== Felis catus CMPK1 (UMP-CMP kinase) ==

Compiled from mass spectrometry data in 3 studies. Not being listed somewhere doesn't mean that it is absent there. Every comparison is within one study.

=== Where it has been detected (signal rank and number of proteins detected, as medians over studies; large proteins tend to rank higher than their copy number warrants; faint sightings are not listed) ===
• brain  #490 of 1300 (1 study)
• oocytes  #1000 of 3200 (1 study)
• renal cortex  #1100 of 2600 (1 study)
• renal medulla  #1300 of 2400 (1 study)